**ZMO0254 Type I secretion system ATPase in Zymomonas mobilis**

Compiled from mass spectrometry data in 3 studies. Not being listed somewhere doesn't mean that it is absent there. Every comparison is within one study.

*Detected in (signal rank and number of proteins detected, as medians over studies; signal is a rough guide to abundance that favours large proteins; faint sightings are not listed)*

- cultured cells [no. 840 of 1600 (2 studies, 760 to 920)]

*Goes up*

- sucrose-adapted growth vs glucose growth — cell pellets of Zymomonas mobilis ZM4 expressing Caulobacter crescentus glycosyl hydrolase GH3 — 5.4x (n=3)

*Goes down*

- 25% hydrolysate vs minimal medium — Zymomonas mobilis ZM4 cultures grown anaerobically — 13x (n=3)
- 50% hydrolysate vs minimal medium — Zymomonas mobilis ZM4 cultures grown anaerobically — 5.6x (n=3)
- 100% hydrolysate vs minimal medium — Zymomonas mobilis ZM4 cultures grown anaerobically — 22x (n=3)